Chromatin-associated proteins after Piwi knockdown in Drosophila ovarian somatic cells

Piwi is a nuclear Argonaute protein that, guided by piRNAs, recognises nascent transposon transcripts and directs heterochromatin formation at their loci, with H3K9 trimethylation and histone H1 deposition. Cultured Drosophila ovarian somatic cells were treated with siRNA against Piwi or against EGFP as a control, and chromatin-associated proteins were enriched by ChEP (crosslinking followed by stringent detergent and urea washes of nuclei) to see which proteins change their association with chromatin.

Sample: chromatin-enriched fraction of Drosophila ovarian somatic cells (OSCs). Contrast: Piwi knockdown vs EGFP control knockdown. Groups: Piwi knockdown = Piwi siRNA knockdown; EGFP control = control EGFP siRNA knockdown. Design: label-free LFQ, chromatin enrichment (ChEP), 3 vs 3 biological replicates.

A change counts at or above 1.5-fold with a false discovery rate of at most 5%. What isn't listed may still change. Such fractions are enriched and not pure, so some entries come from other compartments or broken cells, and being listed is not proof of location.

Of 558 proteins compared, 8 were higher and 9 lower in “Piwi knockdown” than in “EGFP control”.

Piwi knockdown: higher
{"Gene": "GIP", "Name": "Copia protein", "Factor": "5.4-fold"}
{"Gene": "kel", "Name": "Ring canal kelch protein", "Factor": "2.8-fold"}
{"Gene": "betaTub60D", "Name": "Tubulin beta-3 chain", "Factor": "2.6-fold"}
{"Gene": "Hsp26", "Name": "Heat shock protein 26", "Factor": "2.4-fold"}
{"Gene": "Pde11", "Name": "Dual 3',5'-cyclic-AMP and -GMP phosphodiesterase 11", "Factor": "2.4-fold"}
{"Gene": "Hsp23", "Name": "Heat shock protein 23", "Factor": "2-fold"}
{"Gene": "hts", "Name": "Protein hu-li tai shao", "Factor": "1.8-fold"}
{"Gene": "betaTub56D", "Name": "Tubulin beta-1 chain", "Factor": "1.5-fold"}

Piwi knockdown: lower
{"Gene": "Argk1", "Name": "Arginine kinase 1", "Factor": "4.1-fold"}
{"Gene": "shu", "Name": "Inactive peptidyl-prolyl cis-trans isomerase shutdown", "Factor": "4-fold"}
{"Gene": "Inos", "Name": "Inositol-3-phosphate synthase", "Factor": "3.8-fold"}
{"Gene": "Tim8", "Name": "Mitochondrial import inner membrane translocase subunit Tim8", "Factor": "2.9-fold"}
{"Gene": "g", "Name": "AP-3 complex subunit delta", "Factor": "1.9-fold"}
{"Gene": "gro", "Name": "Protein groucho", "Factor": "1.8-fold"}
{"Gene": "RpL24-like", "Name": "Probable ribosome biogenesis protein RLP24", "Factor": "1.8-fold"}
{"Gene": "eIF1", "Name": "Eukaryotic translation initiation factor eIF1", "Factor": "1.7-fold"}

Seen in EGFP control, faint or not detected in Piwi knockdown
{"Gene": "piwi", "Protein": "Protein piwi", "Replicates detected": "3/3"}

Piwi was detected only in the control, confirming the knockdown. The largest increase is in the Copia protein encoded by the copia retrotransposon, consistent with loss of transposon silencing, and the small heat shock proteins Hsp23 and Hsp26 also rise. Shutdown, a co-chaperone needed for loading Piwi with piRNAs, falls sharply; because ChEP measures crosslinked chromatin-enriched material, a change can reflect altered protein level as well as altered chromatin association.